# Proteome of exosomes released by activated mouse CD8+ T-cell blasts [1-265 of 3451]

Exosomes were collected from culture supernatants of stimulated mouse CD8+ T-cell blasts by differential centrifugation and ultracentrifugation. These small extracellular vesicles of endosomal origin carry membrane and cytosolic proteins from the cell that releases them. The culture medium contained serum depleted of bovine exosomes.

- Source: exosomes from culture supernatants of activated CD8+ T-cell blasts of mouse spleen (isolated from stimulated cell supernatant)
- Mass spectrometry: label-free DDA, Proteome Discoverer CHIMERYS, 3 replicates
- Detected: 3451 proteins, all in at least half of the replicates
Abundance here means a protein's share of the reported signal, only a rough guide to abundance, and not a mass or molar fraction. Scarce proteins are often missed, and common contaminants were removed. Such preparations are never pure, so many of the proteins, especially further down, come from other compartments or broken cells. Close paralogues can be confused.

Gene name,Protein id,Name,Share (%),Usual location
Actb,P60710,"Actin, cytoplasmic 1",6.7,cytoplasm and cytoskeleton
Anxa6,P14824,Annexin A6,4.3,cytoplasm and melanosome
Msn,P26041,Moesin,2.9,cell membrane and cytoplasm
Thy1,P01831,Thy-1 membrane glycoprotein,2,cell membrane
Cltc,Q68FD5,Clathrin heavy chain 1,2,cytoplasmic vesicle membrane and membrane
Ptprc,P06800,Receptor-type tyrosine-protein phosphatase C,1.7,cell membrane and membrane raft
Itgal,P24063,Integrin alpha-L,1.3,cell membrane
Cfl1,P18760,Cofilin-1,1.1,nucleus and cytoplasm
Itgb2,P11835,Integrin beta-2,1.1,cell membrane and membrane raft
Hspa8,P63017,Heat shock cognate 71 kDa protein,1.1,cytoplasm and melanosome
Nme1,P15532,Nucleoside diphosphate kinase A,0.93,cytoplasm and nucleus
Eno1,P17182,Alpha-enolase,0.92,cytoplasm and cell membrane
Flna,Q8BTM8,Filamin-A,0.9,cytoplasm and cell cortex
Eef2,P58252,Elongation factor 2,0.88,cytoplasm and nucleus
Slc3a2,P10852,Amino acid transporter heavy chain SLC3A2,0.86,apical cell membrane and cell membrane
Atp1a1,Q8VDN2,Sodium/potassium-transporting ATPase subunit alpha-1,0.86,cell membrane and basolateral cell membrane
Hsp90ab1,P11499,Heat shock protein HSP 90-beta,0.82,cytoplasm and melanosome
Hist1h2af,Q8CGP5,Histone H2A type 1-F,0.82,nucleus and chromosome
Ezr,P26040,Ezrin,0.81,apical cell membrane and cell projection
Tfrc,Q62351,Transferrin receptor protein 1,0.74,cell membrane and melanosome
Ehd1,Q9WVK4,EH domain-containing protein 1,0.73,recycling endosome membrane and early endosome membrane
Pkm,P52480,Pyruvate kinase PKM,0.73,cytoplasm and nucleus
Lcp1,Q61233,Plastin-2,0.68,cytoplasm and cytoskeleton
Anxa2,P07356,Annexin A2,0.62,secreted and extracellular space
Vim,P20152,Vimentin,0.59,cytoplasm and cytoskeleton
Eef1a1,P10126,Elongation factor 1-alpha 1,0.58,cytoplasm and nucleus
Gzmb,P04187,"Granzyme B(G,H)",0.58,secreted and cytolytic granule
Cab39,Q06138,Calcium-binding protein 39,0.57,cytoplasm
H3c1,P68433,Histone H3.1,0.57,nucleus and chromosome
H2-K1,P01901,"H-2 class I histocompatibility antigen, K-B alpha chain",0.57,membrane
H4c1,P62806,Histone H4,0.57,nucleus and chromosome
Ldha,P06151,L-lactate dehydrogenase A chain,0.56,cytoplasm
Abce1,P61222,ATP-binding cassette sub-family E member 1,0.56,cytoplasm and mitochondrion
H2bc9,Q64478,Histone H2B type 1-H,0.55,nucleus and chromosome
Myo1g,Q5SUA5,Unconventional myosin-Ig,0.55,cell membrane and cell projection
Pgk1,P09411,Phosphoglycerate kinase 1,0.53,cytoplasm and cytosol
Pdcd6ip,Q9WU78,Programmed cell death 6-interacting protein,0.51,cytoplasm and cytosol
Clic1,Q9Z1Q5,Chloride intracellular channel protein 1,0.49,nucleus and cytoplasm
Eif3a,P23116,Eukaryotic translation initiation factor 3 subunit A,0.48,cytoplasm and cytoskeleton
Gapdh,P16858,Glyceraldehyde-3-phosphate dehydrogenase,0.46,cytoplasm and cytosol
Aldoa,P05064,Fructose-bisphosphate aldolase A,0.46,cytoplasm and myofibril
Gnai2,P08752,Guanine nucleotide-binding protein G(i) subunit alpha-2,0.46,cytoplasm and cytoskeleton
Coro1a,O89053,Coronin-1A,0.44,cytoplasm and cytoskeleton
Rps7,P62082,Small ribosomal subunit protein eS7,0.42,cytoplasm and cytoskeleton
Gnb2,P62880,Guanine nucleotide-binding protein G(I)/G(S)/G(T) subunit beta-2,0.39,cytoplasm and perinuclear region
Rps27a,P62983,Ubiquitin-ribosomal protein eS31 fusion protein,0.39,cytoplasm and nucleus
Myh9,Q8VDD5,Myosin-9,0.38,cytoplasm and cytoskeleton
H2-D1,P01899,"H-2 class I histocompatibility antigen, D-B alpha chain",0.37,membrane
Ywhae,P62259,14-3-3 protein epsilon,0.37,nucleus and cytoplasm
Ppia,P17742,Peptidyl-prolyl cis-trans isomerase A,0.36,cytoplasm and secreted
Pak2,Q8CIN4,Serine/threonine-protein kinase PAK 2,0.35,cytoplasm and nucleus
Il2ra,P01590,Interleukin-2 receptor subunit alpha,0.34,membrane
Iqgap1,Q9JKF1,Ras GTPase-activating-like protein IQGAP1,0.34,cell membrane and nucleus
Thoc1,Q8R3N6,THO complex subunit 1,0.34,nucleus and nucleoplasm
Sdcbp,O08992,Syntenin-1,0.32,cell junction and focal adhesion
Rab14,Q91V41,Ras-related protein Rab-14,0.32,recycling endosome and early endosome membrane
Slc1a5,P51912,Neutral amino acid transporter B(0),0.31,cell membrane and melanosome
Cd82,P40237,CD82 antigen,0.3,cell membrane and cytoplasmic vesicle
Spn,P15702,Leukosialin,0.3,membrane and cell projection
Gpd2,Q64521,"Glycerol-3-phosphate dehydrogenase, mitochondrial",0.3,mitochondrion
Rtn3,Q9ES97,Reticulon-3,0.3,endoplasmic reticulum and Golgi
Tubb5,P99024,Tubulin beta-5 chain,0.28,cytoplasm and cytoskeleton
Rap1b,Q99JI6,Ras-related protein Rap-1b,0.27,cell membrane and cytoplasm
Icam1,P13597,Intercellular adhesion molecule 1,0.27,membrane
Rdx,P26043,Radixin,0.26,cell membrane and cytoplasm
Tuba1c,P68373,Tubulin alpha-1C chain,0.26,cytoplasm and cytoskeleton
Cd44,P15379,CD44 antigen,0.26,cell membrane and cell projection
Ywhaz,P63101,14-3-3 protein zeta/delta,0.26,cytoplasm and melanosome
Hsp90aa1,P07901,Heat shock protein HSP 90-alpha,0.26,nucleus and cytoplasm
Actn4,P57780,Alpha-actinin-4,0.25,nucleus and cytoplasm
Actr3,Q99JY9,Actin-related protein 3,0.25,cytoplasm and cytoskeleton
Anxa11,P97384,Annexin A11,0.24,cytoplasm and melanosome
Clic4,Q9QYB1,Chloride intracellular channel protein 4,0.24,cytoplasm and cytoskeleton
Emb,P21995,Embigin,0.24,cell membrane and synapse
Glipr2,Q9CYL5,Golgi-associated plant pathogenesis-related protein 1,0.24,Golgi
Wdr1,O88342,WD repeat-containing protein 1,0.23,cytoplasm and cytoskeleton
Rab10,P61027,Ras-related protein Rab-10,0.23,cytoplasmic vesicle membrane and Golgi
Sh3gl1,Q62419,Endophilin-A2,0.23,cytoplasm and early endosome membrane
Nme2,Q01768,Nucleoside diphosphate kinase B,0.22,cytoplasm and cell projection
Pfn1,P62962,Profilin-1,0.22,cytoplasm and cytoskeleton
Atp1b3,P97370,Sodium/potassium-transporting ATPase subunit beta-3,0.21,apical cell membrane and basolateral cell membrane
Ehd4,Q9EQP2,EH domain-containing protein 4,0.2,early endosome membrane and recycling endosome membrane
Bsg,P18572,Basigin,0.2,cell membrane and photoreceptor inner segment
Fasn,P19096,Fatty acid synthase,0.2,cytoplasm and melanosome
Cdc42,P60766,Cell division control protein 42 homolog,0.2,cell membrane and midbody
Rps2,P25444,Small ribosomal subunit protein uS5,0.2,cytoplasm and nucleus
Arpc2,Q9CVB6,Actin-related protein 2/3 complex subunit 2,0.2,cytoplasm and cytoskeleton
Arhgdib,Q61599,Rho GDP-dissociation inhibitor 2,0.2,cytoplasm and cytosol
Cd48,P18181,CD48 antigen,0.19,cell membrane and membrane raft
Rps9,Q6ZWN5,Small ribosomal subunit protein uS4,0.19,cytoplasm and nucleus
Gna13,P27601,Guanine nucleotide-binding protein subunit alpha-13,0.19,membrane and melanosome
Erap1,Q9EQH2,Endoplasmic reticulum aminopeptidase 1,0.19,endoplasmic reticulum
Gdi2,Q61598,Rab GDP dissociation inhibitor beta,0.19,cytoplasm and membrane
Slc16a1,P53986,Monocarboxylate transporter 1,0.18,cell membrane and basolateral cell membrane
Slc7a5,Q9Z127,Large neutral amino acids transporter small subunit 1,0.18,apical cell membrane and cell membrane
Niban1,Q3UW53,Protein Niban 1,0.17,cytoplasm and membrane
Lck,P06240,Proto-oncogene tyrosine-protein kinase LCK,0.17,cell membrane and cytoplasm
Gpi,P06745,Glucose-6-phosphate isomerase,0.17,cytoplasm and secreted
Slc44a2,Q8BY89,Choline transporter-like protein 2,0.17,cell membrane and mitochondrion
Capn7,Q9R1S8,Calpain-7,0.17,nucleus
Cyfip2,Q5SQX6,Cytoplasmic FMR1-interacting protein 2,0.16,cytoplasm and nucleus
Ubash3a,Q3V3E1,Ubiquitin-associated and SH3 domain-containing protein A,0.16,cytoplasm and nucleus
Copg1,Q9QZE5,Coatomer subunit gamma-1,0.16,cytoplasm and cytosol
Rps8,P62242,Small ribosomal subunit protein eS8,0.16,cytoplasm and membrane
Arf1,P84078,ADP-ribosylation factor 1,0.16,Golgi and synapse
Tpi1,P17751,Triosephosphate isomerase,0.16,cytoplasm
Rac1,P63001,Ras-related C3 botulinum toxin substrate 1,0.15,cell membrane and melanosome
Cct8,P42932,T-complex protein 1 subunit theta,0.15,cytoplasm and cytoskeleton
Rras2,P62071,Ras-related protein R-Ras2,0.15,cell membrane and Golgi
Arpc4,P59999,Actin-related protein 2/3 complex subunit 4,0.15,cytoplasm and cytoskeleton
Actr2,P61161,Actin-related protein 2,0.15,cytoplasm and cytoskeleton
Rpl32,P62911,Large ribosomal subunit protein eL32,0.15,cytoplasm
Cd53,Q61451,Leukocyte surface antigen CD53,0.14,cell membrane and cell junction
Rpl4,Q9D8E6,Large ribosomal subunit protein uL4,0.14,cytoplasm
Syncrip,Q7TMK9,Heterogeneous nuclear ribonucleoprotein Q,0.14,nucleus and nucleoplasm
Pgam1,Q9DBJ1,Phosphoglycerate mutase 1,0.14,
Dpp4,P28843,Dipeptidyl peptidase 4,0.14,secreted and cell membrane
Vcp,Q01853,Transitional endoplasmic reticulum ATPase,0.14,cytoplasm and cytosol
H2-Q8,P14430,"H-2 class I histocompatibility antigen, Q8 alpha chain",0.14,membrane
Rpl7,P14148,Large ribosomal subunit protein uL30,0.14,cytoplasm
Cd47,Q61735,Leukocyte surface antigen CD47,0.13,cell membrane
Eif4a1,P60843,Eukaryotic initiation factor 4A-I,0.13,cytoplasm and perinuclear region
Capzb,P47757,F-actin-capping protein subunit beta,0.13,cytoplasm and cytoskeleton
Cap1,P40124,Adenylyl cyclase-associated protein 1,0.13,cell membrane
Tkt,P40142,Transketolase,0.13,
Ran,P62827,GTP-binding nuclear protein Ran,0.13,nucleus and cytoplasm
Rpl7a,P12970,Large ribosomal subunit protein eL8,0.12,cytoplasm
Nsdhl,Q9R1J0,"Sterol-4-alpha-carboxylate 3-dehydrogenase, decarboxylating",0.12,endoplasmic reticulum and lipid droplet
Dip2b,Q3UH60,Disco-interacting protein 2 homolog B,0.12,cell projection and dendrite
Rab7a,P51150,Ras-related protein Rab-7a,0.12,cytoplasmic vesicle and phagosome membrane
Arpc1b,Q9WV32,Actin-related protein 2/3 complex subunit 1B,0.12,cytoplasm and cytoskeleton
Cd8b,P10300,T-cell surface glycoprotein CD8 beta chain,0.12,membrane
Eef1g,Q9D8N0,Elongation factor 1-gamma,0.12,
Fermt3,Q8K1B8,Fermitin family homolog 3,0.12,cell projection and podosome
Rps10,P63325,Small ribosomal subunit protein eS10,0.12,cytoplasm and nucleus
Tln1,P26039,Talin-1,0.12,cell projection and ruffle membrane
Rab8a,P55258,Ras-related protein Rab-8A,0.12,cell membrane and Golgi
Cct3,P80318,T-complex protein 1 subunit gamma,0.12,cytoplasm
Rps3,P62908,Small ribosomal subunit protein uS3,0.11,cytoplasm and nucleus
Arhgdia,Q99PT1,Rho GDP-dissociation inhibitor 1,0.11,cytoplasm
Vps28,Q9D1C8,Vacuolar protein sorting-associated protein 28 homolog,0.11,cell membrane and late endosome membrane
Plscr1,Q9JJ00,Phospholipid scramblase 1,0.11,cell membrane and nucleus
Adam10,O35598,Disintegrin and metalloproteinase domain-containing protein 10,0.11,cell membrane and Golgi
Cct4,P80315,T-complex protein 1 subunit delta,0.11,cytoplasm and melanosome
Tbca,P48428,Tubulin-specific chaperone A,0.11,cytoplasm and cytoskeleton
Nckap1l,Q8K1X4,Nck-associated protein 1-like,0.11,membrane and cytoplasm
Slc16a3,P57787,Monocarboxylate transporter 4,0.11,cell membrane and basolateral cell membrane
Cr1l,Q64735,Complement component receptor 1-like protein,0.11,membrane
Cd69,P37217,Early activation antigen CD69,0.1,cell membrane
Cd5,P13379,T-cell surface glycoprotein CD5,0.1,cell membrane
Prdx1,P35700,Peroxiredoxin-1,0.1,cytoplasm
Anxa5,P48036,Annexin A5,0.1,
Gnai3,Q9DC51,Guanine nucleotide-binding protein G(i) subunit alpha-3,0.1,cytoplasm and cell membrane
Cct7,P80313,T-complex protein 1 subunit eta,0.1,cytoplasm
Nherf1,P70441,Na(+)/H(+) exchange regulatory cofactor NHE-RF1,0.1,cytoplasm and apical cell membrane
Rhoa,Q9QUI0,Transforming protein RhoA,0.099,cell membrane and cytoplasm
Rps4x,P62702,Small ribosomal subunit protein eS4,0.098,cytoplasm and nucleus
Cd2,P08920,T-cell surface antigen CD2,0.098,cell membrane
Kpna3,O35344,Importin subunit alpha-4,0.097,cytoplasm and nucleus
Selplg,Q62170,P-selectin glycoprotein ligand 1,0.097,cell membrane
Rps3a,P97351,Small ribosomal subunit protein eS1,0.097,cytoplasm and nucleus
Cct6a,P80317,T-complex protein 1 subunit zeta,0.097,cytoplasm
Gnas,Q6R0H7,Guanine nucleotide-binding protein G(s) subunit alpha isoforms XLas,0.097,cell membrane and apical cell membrane
Tcp1,P11983,T-complex protein 1 subunit alpha,0.096,cytoplasm and cytosol
Cyrib,Q921M7,CYFIP-related Rac1 interactor B,0.096,membrane and mitochondrion
Slc2a1,P17809,"Solute carrier family 2, facilitated glucose transporter member 1",0.096,cell membrane and photoreceptor inner segment
Rpsa,P14206,Small ribosomal subunit protein uS2,0.096,cell membrane and cytoplasm
Lnpep,Q8C129,Leucyl-cystinyl aminopeptidase,0.095,cell membrane and endomembrane system
Rpl3,P27659,Large ribosomal subunit protein uL3,0.095,nucleus and nucleolus
Ly75,Q60767,Lymphocyte antigen 75,0.095,membrane
Dock10,Q8BZN6,Dedicator of cytokinesis protein 10,0.094,nucleus and cytoplasm
Anxa7,Q07076,Annexin A7,0.094,
Arf6,P62331,ADP-ribosylation factor 6,0.094,cytoplasm and cytosol
Rhog,P84096,Rho-related GTP-binding protein RhoG,0.093,cell membrane
Gnb1,P62874,Guanine nucleotide-binding protein G(I)/G(S)/G(T) subunit beta-1,0.092,
Golim4,Q8BXA1,Golgi integral membrane protein 4,0.092,Golgi and endosome membrane
Cct2,P80314,T-complex protein 1 subunit beta,0.092,cytoplasm
Dbnl,Q62418,Drebrin-like protein,0.09,cytoplasm and cytoskeleton
Ly9,Q01965,T-lymphocyte surface antigen Ly-9,0.09,membrane and cell membrane
Atp2b1,G5E829,Plasma membrane calcium-transporting ATPase 1,0.09,cell membrane and basolateral cell membrane
Esyt1,Q3U7R1,Extended synaptotagmin-1,0.089,endoplasmic reticulum and cell membrane
Rac2,Q05144,Ras-related C3 botulinum toxin substrate 2,0.089,cytoplasm and membrane
Rab11b,P46638,Ras-related protein Rab-11B,0.089,recycling endosome membrane and cytoplasmic vesicle
Uba1,Q02053,Ubiquitin-like modifier-activating enzyme 1,0.087,cytoplasm and mitochondrion
Ptprcap,Q64697,Protein tyrosine phosphatase receptor type C-associated protein,0.085,membrane
Kdm5a,Q3UXZ9,Lysine-specific demethylase 5A,0.084,nucleus and nucleolus
Sec11a,Q9R0P6,Signal peptidase complex catalytic subunit SEC11A,0.082,endoplasmic reticulum
Itgb1,P09055,Integrin beta-1,0.082,cell membrane and cell projection
Anxa4,P97429,Annexin A4,0.082,zymogen granule membrane
Capza2,P47754,F-actin-capping protein subunit alpha-2,0.081,
Tpm3,P21107,Tropomyosin alpha-3 chain,0.08,cytoplasm and cytoskeleton
Rack1,P68040,Small ribosomal subunit protein RACK1,0.08,cell membrane and cytoplasm
Cpne3,Q8BT60,Copine-3,0.08,nucleus and cytoplasm
Fyn,P39688,Tyrosine-protein kinase Fyn,0.077,cytoplasm and nucleus
Acsl4,Q9QUJ7,Long-chain-fatty-acid--CoA ligase 4,0.077,mitochondrion and peroxisome
Rplp0,P14869,Large ribosomal subunit protein uL10,0.077,nucleus and cytoplasm
Slc29a1,Q9JIM1,Equilibrative nucleoside transporter 1,0.077,basolateral cell membrane and apical cell membrane
Ppp1cc,P63087,Serine/threonine-protein phosphatase PP1-gamma catalytic subunit,0.077,cytoplasm and nucleus
Ncl,P09405,Nucleolin,0.076,nucleus and nucleolus
Rab5c,P35278,Ras-related protein Rab-5C,0.076,cell membrane and early endosome membrane
Rpl6,P47911,Large ribosomal subunit protein eL6,0.076,cytoplasm and cytosol
Arpc3,Q9JM76,Actin-related protein 2/3 complex subunit 3,0.075,cytoplasm and cytoskeleton
Pdia3,P27773,Protein disulfide-isomerase A3,0.075,endoplasmic reticulum and melanosome
Rpl5,P47962,Large ribosomal subunit protein uL18,0.074,cytoplasm and nucleus
Cd8a,P01731,T-cell surface glycoprotein CD8 alpha chain,0.074,cell membrane
Rpl18a,P62717,Large ribosomal subunit protein eL20,0.074,cytoplasm
Hnrnpu,Q8VEK3,Heterogeneous nuclear ribonucleoprotein U,0.072,nucleus and chromosome
Phgdh,Q61753,D-3-phosphoglycerate dehydrogenase,0.072,
Vars1,Q9Z1Q9,Valine--tRNA ligase,0.072,
Mybbp1a,Q7TPV4,Myb-binding protein 1A,0.071,nucleus and nucleolus
Rpl18,P35980,Large ribosomal subunit protein eL18,0.071,cytoplasm and cytosol
Cd28,P31041,T-cell-specific surface glycoprotein CD28,0.07,cell membrane
Rps18,P62270,Small ribosomal subunit protein uS13,0.07,cytoplasm
Hsp90b1,P08113,Endoplasmin,0.07,endoplasmic reticulum and sarcoplasmic reticulum lumen
Rps16,P14131,Small ribosomal subunit protein uS9,0.069,cytoplasm and nucleus
Rpl8,P62918,Large ribosomal subunit protein uL2,0.069,cytoplasm
Cd3e,P22646,T-cell surface glycoprotein CD3 epsilon chain,0.069,cell membrane
Arrdc1,Q99KN1,Arrestin domain-containing protein 1,0.067,cell membrane
Cct5,P80316,T-complex protein 1 subunit epsilon,0.067,cytoplasm and cytoskeleton
Cand1,Q6ZQ38,Cullin-associated NEDD8-dissociated protein 1,0.067,cytoplasm and nucleus
Capza1,P47753,F-actin-capping protein subunit alpha-1,0.067,cytoplasm and cytoskeleton
Ifitm3,Q9CQW9,Interferon-induced transmembrane protein 3,0.066,cell membrane and late endosome membrane
H1-2,P15864,Histone H1.2,0.064,nucleus and chromosome
Rps11,P62281,Small ribosomal subunit protein uS17,0.064,cytoplasm and nucleus
Hprt1,P00493,Hypoxanthine-guanine phosphoribosyltransferase,0.064,cytoplasm
Psat1,Q99K85,Phosphoserine aminotransferase,0.063,
Hspa5,P20029,Endoplasmic reticulum chaperone BiP,0.063,endoplasmic reticulum and melanosome
Rpl15,Q9CZM2,Large ribosomal subunit protein eL15,0.063,cytoplasm
Prdx2,Q61171,Peroxiredoxin-2,0.063,cytoplasm
Fmnl1,Q9JL26,Formin-like protein 1,0.062,cytoplasm and cell membrane
Alcam,Q61490,CD166 antigen,0.062,cell membrane and cell projection
Slc7a1,Q09143,High affinity cationic amino acid transporter 1,0.061,cell membrane
P10404,P10404,MLV-related proviral Env polyprotein,0.06,virion membrane and cell membrane
Rap2c,Q8BU31,Ras-related protein Rap-2c,0.06,cytoplasm and recycling endosome membrane
Ahcy,P50247,Adenosylhomocysteinase,0.06,cytoplasm and melanosome
Gzma,P11032,Granzyme A,0.059,secreted and cytoplasmic granule
Rpl10,Q6ZWV3,Large ribosomal subunit protein uL16,0.059,cytoplasm
Cnp,P16330,"2',3'-cyclic-nucleotide 3'-phosphodiesterase",0.059,membrane and melanosome
Cndp2,Q9D1A2,Cytosolic non-specific dipeptidase,0.058,cytoplasm
Rpl27,P61358,Large ribosomal subunit protein eL27,0.057,cytoplasm and cytosol
Cd247,P24161,T-cell surface glycoprotein CD3 zeta chain,0.057,cell membrane
Cpne1,Q8C166,Copine-1,0.057,nucleus and cytoplasm
Rab2a,P53994,Ras-related protein Rab-2A,0.057,endoplasmic reticulum and melanosome
Rpl13a,P19253,Large ribosomal subunit protein uL13,0.057,cytoplasm
Dpysl2,O08553,Dihydropyrimidinase-related protein 2,0.056,cytoplasm and cytosol
Rps13,P62301,Small ribosomal subunit protein uS15,0.056,cytoplasm and nucleus
Pabpc1,P29341,Polyadenylate-binding protein 1,0.056,cytoplasm and stress granule
Cd6,Q61003,T-cell differentiation antigen CD6,0.056,cell membrane
Itgav,P43406,Integrin alpha-V,0.055,cell membrane and cell junction
Rpl13,P47963,Large ribosomal subunit protein eL13,0.055,cytoplasm
Eif5a,P63242,Eukaryotic translation initiation factor 5A-1,0.055,cytoplasm and nucleus
Hnrnpa3,Q8BG05,Heterogeneous nuclear ribonucleoprotein A3,0.054,nucleus
Mtmr1,Q9Z2C4,Phosphatidylinositol-3-phosphate phosphatase MTMR1,0.053,cell membrane and cytoplasm
Nub1,P54729,NEDD8 ultimate buster 1,0.053,nucleus
Tagln2,Q9WVA4,Transgelin-2,0.053,
Kpnb1,P70168,Importin subunit beta-1,0.053,cytoplasm and nucleus
Atic,Q9CWJ9,Bifunctional purine biosynthesis protein ATIC,0.053,cytoplasm and cytosol
Ncstn,P57716,Nicastrin,0.053,membrane and cytoplasmic vesicle membrane
Hspa4,Q61316,Heat shock 70 kDa protein 4,0.053,cytoplasm
Osbpl5,Q9ER64,Oxysterol-binding protein-related protein 5,0.052,endoplasmic reticulum
Sub1,P11031,Activated RNA polymerase II transcriptional coactivator p15,0.052,nucleus
Ppp2r1a,Q76MZ3,Serine/threonine-protein phosphatase 2A 65 kDa regulatory subunit A alpha isoform,0.052,cytoplasm and nucleus
Dock8,Q8C147,Dedicator of cytokinesis protein 8,0.052,cytoplasm and cell membrane
Serinc3,Q9QZI9,Serine incorporator 3,0.052,cell membrane and Golgi
Slc38a1,Q8K2P7,Sodium-coupled neutral amino acid symporter 1,0.052,cell membrane

Annexins A6 and A2, Alix (Pdcd6ip), EHD1 and clathrin heavy chain reflect vesicle and endosomal trafficking machinery. T-cell surface proteins such as Thy-1, CD45 and the LFA-1 integrin chains are also prominent. Histones are present, as is common in ultracentrifuged vesicle preparations.